# Os02g0753300 protein (Os02g0753300) in Oryza sativa

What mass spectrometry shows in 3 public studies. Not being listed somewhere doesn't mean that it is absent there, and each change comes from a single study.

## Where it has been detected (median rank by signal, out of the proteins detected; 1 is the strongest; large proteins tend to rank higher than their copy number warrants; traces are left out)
* shoot  #140 of 4300 (1 study)
* shoot (Oryza sativa with Rhizoctonia solani)  #140 of 4300 (1 study)
* leaf (Oryza sativa with Schizotetranychus oryzae)  #260 of 510 (1 study)
* seedling  #2900 of 4200 (1 study)

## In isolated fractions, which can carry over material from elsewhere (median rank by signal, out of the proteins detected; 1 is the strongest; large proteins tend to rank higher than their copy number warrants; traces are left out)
* shoot, extracellular vesicles (Oryza sativa with Rhizoctonia solani)  #35 of 3300 (1 study)
* shoot, extracellular vesicles  #48 of 3900 (1 study)

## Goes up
* Schizotetranychus oryzae infestation vs control [leaves of greenhouse-grown Oryza sativa cv. Nipponbare plants]: 1.8x (n=3)